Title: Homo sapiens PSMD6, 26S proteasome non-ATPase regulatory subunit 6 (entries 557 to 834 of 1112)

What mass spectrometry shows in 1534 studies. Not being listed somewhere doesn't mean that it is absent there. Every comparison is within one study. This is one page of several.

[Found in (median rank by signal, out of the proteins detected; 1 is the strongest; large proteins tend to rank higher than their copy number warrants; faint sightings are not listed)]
- pancreatic tumor; no. 1000 of 5100 (4 studies, 720 to 1300)
- AsPC-1 cells; no. 920 of 4000 (3 studies, 860 to 1100)
- PEO1 cells; no. 1200 of 6300 (1 study)
- pancreas; no. 870 of 3600 (6 studies, 780 to 2200)
- adrenal gland; no. 1200 of 6300 (3 studies, 360 to 1800)
- bone marrow reticulocytes; no. 610 of 1700 (1 study)
- H1975 cells; no. 800 of 3000 (1 study)
- glioblastoma tumor; no. 820 of 3100 (1 study)
- subcutaneous adipose tissue; no. 920 of 3900 (3 studies, 540 to 1700)
- BT-474 cells; no. 1100 of 5800 (4 studies, 330 to 1400)
- CaOV3 cells; no. 1000 of 5000 (1 study)
- bone marrow stromal cells; no. 780 of 2800 (2 studies, 590 to 970)
- foreskin fibroblasts; no. 800 of 3000 (3 studies, 720 to 810)
- HK-2 cells; no. 1000 of 4600 (2 studies, 990 to 1000)
- SCC-25 cells; no. 840 of 3300 (1 study)
- monocyte-derived mature dendritic cells; no. 920 of 3900 (1 study)
- bronchoalveolar lavage fluid; no. 840 of 3200 (2 studies, 720 to 970)
- anterior lens capsule; no. 1100 of 5500 (1 study)
- HGEK-16 gingival keratinocytes (Homo sapiens with Aggregatibacter aphrophilus with Aggregatibacter actinomycetemcomitans); no. 860 of 3300 (1 study)
- iPSC-derived macrophages; no. 1000 of 4500 (4 studies, 620 to 1900)
- BEAS-2B cells; no. 1100 of 5100 (2 studies, 940 to 1200)
- CD8+ T cells; no. 760 of 2600 (3 studies, 410 to 1300)
- HFFF-TERT fibroblasts; no. 1200 of 6900 (2 studies, 970 to 1500)
- breast cell lines; no. 730 of 2300 (1 study)
- prostate tumor xenograft; no. 580 of 1500 (1 study)
- C1R cells; no. 710 of 2200 (1 study)
- SiHa cells; no. 570 of 1400 (1 study)
- low-grade serous ovarian carcinoma cell lines; no. 1100 of 5500 (1 study)
- left ventricle; no. 1100 of 5000 (5 studies, 780 to 1400)
- Capan-2 cells; no. 740 of 2400 (3 studies, 580 to 890)
- MKN cells; no. 710 of 2200 (1 study)
- 3D intestinal model (Homo sapiens with Entamoeba histolytica); no. 530 of 1200 (1 study)
- HGEK-16 gingival keratinocytes (Homo sapiens with Aggregatibacter actinomycetemcomitans); no. 880 of 3300 (1 study)
- glomeruli; no. 960 of 4000 (2 studies, 870 to 1000)
- breast tumor; no. 980 of 4100 (7 studies, 510 to 1100)
- pluripotent stem cells; no. 1100 of 5600 (1 study)
- liver; no. 1000 of 4700 (20 studies, middle half 920 to 1400)
- seminal plasma; no. 430 of 780 (1 study)
- pancreatic tumor epithelium; no. 860 of 3200 (1 study)
- neuroepithelial stem cells; no. 870 of 3200 (1 study)
- left ventricle myocardium; no. 800 of 2700 (2 studies, 530 to 1100)
- pancreatic ductal adenocarcinoma xenograft (Homo sapiens with Mus musculus); no. 810 of 2800 (1 study)
- cardiac microtissue; no. 880 of 3300 (1 study)
- OMM2.5 cells; no. 890 of 3400 (1 study)
- HFFF-TERT fibroblasts (Homo sapiens with human cytomegalovirus); no. 1200 of 5800 (1 study)
- CuFi-5 cells; no. 940 of 3700 (1 study)
- BJ fibroblasts; no. 770 of 2500 (1 study)
- paraganglioma; no. 910 of 3500 (1 study)
- SUIT-2 cells; no. 740 of 2300 (2 studies, 660 to 830)
- MDA-MB-415 cells; no. 990 of 4000 (1 study)
- kidney organoids; no. 970 of 3800 (2 studies, 790 to 1100)
- umbilical cord blood; no. 730 of 2200 (1 study)
- maternal-fetal contact region; no. 550 of 1200 (1 study)
- SCC13 cells; no. 1000 of 4400 (1 study)
- kidney tubulointerstitium; no. 1300 of 6800 (1 study)
- LX-2 cells; no. 1300 of 7300 (2 studies, 1200 to 1500)
- Hs 766T cells; no. 770 of 2400 (2 studies, 730 to 820)
- D283 Med cells; no. 1500 of 9600 (1 study)
- AML cells; no. 1200 of 5800 (4 studies, 830 to 1300)
- epidermal keratinocytes; no. 860 of 2900 (3 studies, 790 to 910)
- CD4+ T cells; no. 1100 of 5200 (4 studies, 700 to 2600)
- tumor interstitial fluid; no. 760 of 2200 (1 study)
- HPAC cells; no. 780 of 2400 (3 studies, 700 to 830)
- HFFF-TERT fibroblasts (Homo sapiens with Vaccinia virus); no. 1300 of 6900 (2 studies, 1100 to 1600)
- PL45 cells; no. 800 of 2500 (1 study)
- fibroblasts (Homo sapiens with Murine respirovirus); no. 1400 of 7300 (1 study)
- colorectal tumor; no. 1000 of 4000 (5 studies, 920 to 1900)
- right atrial appendage; no. 1000 of 3900 (1 study)
- peripheral blood leukemia cells; no. 1200 of 5600 (3 studies, 990 to 1500)
- HK-2 cells (Homo sapiens with Severe acute respiratory syndrome coronavirus 2); no. 1100 of 4300 (1 study)
- cerebral cortex; no. 1200 of 5500 (5 studies, 800 to 2400)
- cardiac organoids; no. 1200 of 5200 (2 studies, 1100 to 1300)
- N/TERT-1 keratinocytes; no. 1400 of 6900 (1 study)
- peripheral blood AML blasts; no. 1200 of 5500 (1 study)
- dermis; no. 830 of 2500 (2 studies, 500 to 1200)
- OVSAHO cells; no. 1200 of 5000 (1 study)
- brain parenchyma; no. 390 of 570 (1 study)
- BPH1 cells; no. 660 of 1600 (1 study)
- left atrium; no. 1200 of 5300 (1 study)
- HCC38 cells; no. 520 of 960 (1 study)
- UMRC-2 cells; no. 820 of 2400 (1 study)
- 786-O cells; no. 730 of 1900 (2 studies, 720 to 740)
- AGS cells; no. 1200 of 5300 (3 studies, 910 to 1400)
- HFFF2 cells; no. 1400 of 6700 (1 study)
- WM-266-4 cells; no. 830 of 2500 (1 study)
- Hs68 cells; no. 570 of 1200 (1 study)
- JJN-3 cells; no. 1500 of 8400 (1 study)
- UPMM2 cells; no. 920 of 3000 (1 study)
- lung; no. 980 of 3400 (9 studies, middle half 850 to 1500)
- epidermis of skin equivalent; no. 1000 of 3700 (1 study)
- SK-N-SH cells (Homo sapiens with Severe acute respiratory syndrome coronavirus 2); no. 1200 of 4600 (1 study)
- B-ALL cells; no. 720 of 1800 (1 study)
- regulatory T cells; no. 940 of 3100 (1 study)
- myocardium; no. 900 of 2800 (1 study)
- neutrophils; no. 940 of 3100 (4 studies, 750 to 1000)
- saliva; no. 590 of 1200 (1 study)
- cartilage chondrocytes; no. 950 of 3100 (1 study)
- VL-17A cells; no. 1300 of 6100 (1 study)
- HGEK-16 gingival keratinocytes (Homo sapiens with Aggregatibacter aphrophilus); no. 980 of 3300 (1 study)
- skeletal muscle myotubes; no. 1000 of 3400 (2 studies, 530 to 1500)
- placental villi (Homo sapiens with Zika virus); no. 970 of 3200 (1 study)
- CD3+ T cells; no. 960 of 3100 (1 study)
- visceral adipose tissue; no. 840 of 2400 (2 studies, 770 to 900)
- HFF cells infected with parasites (Toxoplasma gondii with Homo sapiens); no. 1100 of 4000 (1 study)
- NCI-H23 cells; no. 1300 of 5400 (2 studies, 730 to 1800)
- bone marrow leukemic blasts; no. 800 of 2200 (1 study)
- right atrium; no. 1300 of 5200 (2 studies, 1200 to 1300)
- brown adipocytes; no. 960 of 3100 (1 study)
- AC16 cells (Homo sapiens with Severe acute respiratory syndrome coronavirus 2); no. 1100 of 4400 (1 study)
- OMM2.3 cells; no. 1000 of 3300 (1 study)
- HGEK-16 gingival keratinocytes; no. 960 of 3100 (1 study)
- CD8+ CAR-T cells; no. 1400 of 6400 (1 study)
- heart left ventricle; no. 1300 of 5500 (3 studies, 980 to 1400)
- fibroblasts; no. 1300 of 5700 (6 studies, 800 to 1700)
- platelets; no. 1000 of 3500 (5 studies, 600 to 1300)
- hepatocytes; no. 1000 of 3500 (7 studies, 900 to 1200)
- coronary artery smooth muscle cells; no. 1100 of 3600 (2 studies, 1000 to 1100)
- cytotrophoblast progenitor cells; no. 950 of 2900 (1 study)
- hepatocyte spheroids; no. 1000 of 3200 (3 studies, 620 to 1100)
- intermediate monocytes; no. 1100 of 4100 (1 study)
- tonsil; no. 1100 of 3600 (2 studies, 900 to 1200)
- C3A cells; no. 1000 of 3400 (1 study)
- conventional CD4+ T cells; no. 980 of 3000 (1 study)
- CFPAC-1 cells; no. 840 of 2200 (2 studies, 790 to 890)
- pancreatic stroma; no. 1300 of 5300 (1 study)
- BT12 cells; no. 870 of 2400 (1 study)
- small intestine epithelium; no. 540 of 890 (1 study)
- intrahepatic cholangiocarcinoma cell lines; no. 930 of 2700 (1 study)
- myospheres; no. 890 of 2500 (1 study)
- endometrial stromal cells; no. 640 of 1300 (1 study)
- blood platelets; no. 1000 of 3200 (3 studies, 870 to 1100)
- MDA-MB-435 cells; no. 810 of 2000 (1 study)
- HCT-15 cells; no. 1400 of 5900 (2 studies, 420 to 2400)
- jejunal enterocytes; no. 1400 of 6200 (1 study)
- liver metastasis; no. 1500 of 7000 (1 study)
- esophageal epithelium; no. 910 of 2500 (1 study)
- chronic lymphocytic leukemia cells; no. 1100 of 3800 (3 studies, 710 to 1300)
- blood neutrophils; no. 1100 of 3500 (10 studies, middle half 870 to 1300)
- proximal tubular epithelial cells; no. 1500 of 6400 (1 study)
- HSC-6 cells; no. 1000 of 3200 (1 study)
- RH36 cells; no. 1200 of 4300 (1 study)
- MUTZ-3 cells; no. 1200 of 4200 (1 study)
- right ventricle myocardium; no. 940 of 2600 (1 study)
- meningioma; no. 740 of 1600 (2 studies, 680 to 800)
- thyroid gland; no. 1200 of 4100 (2 studies, 980 to 1400)
- esophagus; no. 970 of 2800 (6 studies, 210 to 1500)
- skin; no. 1100 of 3400 (11 studies, middle half 480 to 1200)
- ABC-1 cells; no. 1100 of 3300 (1 study)
- ileum; no. 1100 of 3500 (1 study)
- intestinal organoid monolayers (Homo sapiens with microbial community); no. 1500 of 6300 (1 study)
- air-liquid interface bronchial epithelial cultures (Homo sapiens with Rhinovirus C); no. 810 of 1900 (1 study)
- ReN-derived astrocytes; no. 900 of 2300 (1 study)
- CHLA-266 cells; no. 980 of 2700 (1 study)
- skeletal muscle fibers; no. 900 of 2300 (6 studies, 810 to 1500)
- RMG-1 cells; no. 940 of 2500 (1 study)
- differentiated SH-SY5Y cells; no. 680 of 1300 (1 study)
- cortical neurons; no. 870 of 2200 (1 study)
- muscle-tendon tissue; no. 1000 of 3000 (1 study)
- breast; no. 1200 of 4200 (4 studies, 950 to 1400)
- SK-BR-3 cells; no. 1400 of 5600 (3 studies, 1300 to 2300)
- placental villi; no. 1100 of 3200 (1 study)
- transplanted colon organoids; no. 1300 of 4700 (1 study)
- mesangial cells; no. 1600 of 6800 (1 study)
- colon mucosa; no. 1200 of 3700 (4 studies, 850 to 1200)
- tumor-associated macrophages; no. 1300 of 4700 (2 studies, 900 to 1700)
- colon; no. 1300 of 4300 (9 studies, middle half 1000 to 1400)
- iPSC-derived midbrain progenitor cells; no. 1600 of 6700 (1 study)
- VM-Cub-1 cells; no. 950 of 2400 (1 study)
- RERF-LC-KJ cells; no. 1100 of 3300 (1 study)
- HPDE cells; no. 980 of 2500 (1 study)
- KURAMOCHI cells; no. 1400 of 5100 (1 study)
- heart; no. 1200 of 3500 (4 studies, 810 to 2600)
- stem cell-derived islets; no. 1300 of 4700 (1 study)
- adipose-derived stem cells; no. 1100 of 3100 (1 study)
- ovarian carcinoma; no. 1300 of 4400 (1 study)
- thoracic aorta; no. 1600 of 6800 (1 study)
- drain fluid; no. 770 of 1500 (1 study)
- OSU-CLL cells; no. 580 of 840 (1 study)
- olfactory mucosa; no. 1200 of 3300 (1 study)
- meninges; no. 1000 of 2800 (2 studies, 650 to 1500)
- iPSC-derived skeletal muscle cells; no. 680 of 1200 (1 study)
- frontal lobe; no. 1100 of 3000 (1 study)
- brain; no. 1400 of 4700 (5 studies, 380 to 1800)
- HFE145 cells; no. 980 of 2400 (1 study)
- MKN45 cells; no. 1000 of 2400 (1 study)
- placenta; no. 810 of 1600 (3 studies, 740 to 1200)
- NCI-H929 cells; no. 1900 of 8500 (1 study)
- HBLAK cells; no. 1000 of 2400 (1 study)
- CD8+ T cell clones; no. 1100 of 2800 (1 study)
- interventricular septum; no. 1500 of 5400 (1 study)
- amnion; no. 940 of 2100 (1 study)
- ocular surface; no. 820 of 1600 (1 study)
- dorsolateral prefrontal cortex; no. 1100 of 2800 (1 study)
- epithelial cells; no. 1100 of 2900 (1 study)
- diffuse intrinsic pontine glioma cells; no. 1100 of 2600 (1 study)
- premotor cortex; no. 1300 of 3700 (1 study)
- lung alveoli; no. 860 of 1700 (1 study)
- colorectal adenoma; no. 1500 of 5200 (2 studies, 1100 to 1900)
- patient-derived glioblastoma cells; no. 1300 of 4100 (1 study)
- intestine; no. 1100 of 2600 (1 study)
- kidney; no. 1300 of 3600 (6 studies, 680 to 1700)
- hTERT-BJ-5ta fibroblasts; no. 1000 of 2300 (1 study)
- hippocampus; no. 1400 of 4100 (4 studies, 850 to 1600)
- olfactory bulb; no. 1200 of 3000 (2 studies)
- MO3.13 cells; no. 930 of 1800 (4 studies, 630 to 1200)
- kidney tubules; no. 1500 of 5000 (1 study)
- kidney cortex; no. 1500 of 4600 (2 studies, 1300 to 1600)
- frontal cortex; no. 1300 of 3700 (5 studies, 560 to 1700)
- colon goblet cells; no. 1800 of 6800 (1 study)
- EBC-1 cells; no. 1500 of 5000 (2 studies, 1400 to 1600)
- metastatic pancreatic ductal adenocarcinoma tumor; no. 1800 of 7000 (1 study)
- IMR-32 cells; no. 1200 of 3200 (1 study)
- oral squamous cell carcinoma; no. 1500 of 4600 (1 study)
- circulating osteoprogenitor cells; no. 1200 of 2900 (1 study)
- pancreatic ductal adenocarcinoma cells; no. 830 of 1400 (1 study)
- skeletal muscle; no. 1000 of 2100 (16 studies, middle half 700 to 1200)
- THP-1 macrophages (Homo sapiens with Vaccinia virus); no. 1900 of 7200 (1 study)
- jejunal mucosa; no. 1800 of 6400 (1 study)
- SUIT-2.028 cells; no. 920 of 1700 (1 study)
- RT-112 cells; no. 1100 of 2600 (2 studies, 610 to 1600)
- carotid artery; no. 1000 of 2200 (1 study)
- appendix; no. 1000 of 2000 (1 study)
- endometrial organoids; no. 720 of 1100 (1 study)
- nasal secretions; no. 830 of 1400 (1 study)
- primary hepatocytes; no. 1600 of 4900 (3 studies, 1000 to 1600)
- honeycomb cyst airway; no. 1300 of 3500 (1 study)
- temporal lobe; no. 1400 of 3800 (1 study)
- SCaBER cells; no. 1700 of 5400 (1 study)
- substantia nigra; no. 1600 of 5000 (2 studies, 1300 to 1900)
- carotid atherosclerotic plaque; no. 1500 of 4400 (1 study)
- amniotic fluid cells; no. 1200 of 2700 (1 study)
- monocytes; no. 1200 of 2900 (4 studies, 400 to 1400)
- pancreatic tumor stroma; no. 1000 of 1900 (1 study)
- exocrine pancreas parenchyma; no. 1100 of 2500 (1 study)
- menstrual blood-derived mesenchymal stem cells; no. 830 of 1300 (1 study)
- mature scar; no. 870 of 1400 (1 study)
- tumor; no. 1800 of 6200 (1 study)
- tear fluid; no. 1100 of 2400 (5 studies, 680 to 1200)
- temporal cortex; no. 1600 of 4800 (2 studies, 1400 to 1900)
- ascending colon; no. 1100 of 2300 (1 study)
- endometrium; no. 1500 of 4000 (1 study)
- HepaRG cells; no. 1100 of 2200 (3 studies, 790 to 1500)
- gastric tumor tissue immune cells; no. 960 of 1600 (1 study)
- lung adenocarcinoma cells; no. 2000 of 7100 (2 studies, 1300 to 2800)
- left atrial appendage; no. 1100 of 2200 (1 study)
- iPSC-derived neural stem cells; no. 930 of 1500 (1 study)
- mitral valve; no. 1300 of 3000 (1 study)
- PC-3 and PC-3M cells; no. 1200 of 2600 (1 study)
- iPSC-derived neural stem cells (Homo sapiens with Zika virus); no. 940 of 1500 (1 study)
- BeWo b30 cells; no. 1500 of 4000 (1 study)
- NUGC-4 cells; no. 1200 of 2300 (1 study)
- colon submucosa/wall; no. 1400 of 3000 (1 study)
- cultured adipocytes; no. 1900 of 6000 (1 study)
- intracellular in epithelial cells (Pseudomonas aeruginosa with Homo sapiens); no. 1600 of 4200 (1 study)
- acute myeloid leukemia cells; no. 1600 of 4300 (1 study)
- amygdala; no. 1000 of 1700 (1 study)
- liver microtissues; no. 920 of 1300 (1 study)
- skin mast cells; no. 1400 of 2900 (1 study)
- AML blasts; no. 1900 of 5800 (2 studies, 1100 to 2700)
- middle temporal gyrus; no. 1500 of 3200 (1 study)
- B cells; no. 1400 of 2900 (3 studies, 1000 to 1500)
- iPSC-derived neural stem cells (Homo sapiens with Dengue virus); no. 990 of 1500 (1 study)
- alveolar type 2 epithelial cells; no. 1300 of 2600 (1 study)
- femoral artery; no. 1600 of 3600 (1 study)
- high-grade glioma; no. 1500 of 3500 (2 studies, 1300 to 1700)
- white matter; no. 1400 of 3100 (4 studies, 900 to 1800)
- fibroblastic foci; no. 1200 of 2000 (2 studies, 880 to 1400)
- sensorimotor cortex; no. 1500 of 3200 (1 study)
- gastric tumor tissue; no. 1000 of 1500 (1 study)
- adipose tissue mast cells; no. 1400 of 3000 (1 study)
- occipital artery; no. 1700 of 4200 (1 study)
- cerebellum; no. 1600 of 3700 (5 studies, 1000 to 2200)
- uterine fluid; no. 1300 of 2400 (1 study)
- bile; no. 1200 of 2000 (2 studies)
- rectal cancer; no. 1700 of 4000 (1 study)
- prostate tumor orthograft (Homo sapiens with Mus musculus); no. 1500 of 3000 (1 study)
- glomerulus; no. 1200 of 1900 (3 studies, 810 to 2100)
- temporal artery; no. 1800 of 4200 (1 study)